**Pseudomonas aeruginosa PA0558 Methyltransferase type 11 domain-containing protein [Q9I5X8]**

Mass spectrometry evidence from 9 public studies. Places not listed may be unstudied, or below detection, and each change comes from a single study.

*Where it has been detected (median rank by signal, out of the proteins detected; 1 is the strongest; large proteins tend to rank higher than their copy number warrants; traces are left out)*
- cultured cells | #1200 of 3500 (6 studies, 670 to 1600)
- cultured cells (Pseudomonas aeruginosa with Pseudomonas phage phiKZ) | #1700 of 3300 (1 study)
- cultured cells (Pseudomonas aeruginosa with Pseudomonas phage WCHPA-P1) | #1900 of 3400 (1 study)

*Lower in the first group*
- Pseudomonas aeruginosa clinical isolate LESB58 grown in cation-adjusted Mueller-Hinton broth | piperacillin (4 h) vs untreated 4 h control | 2.7× (n=4)

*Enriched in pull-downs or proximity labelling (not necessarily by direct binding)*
- probe-labelled, biotin-enriched proteins from Pseudomonas aeruginosa PAO1 cells | heme probe IW39 vs DMSO, cells grown in minimal medium | 2.3× (n=4)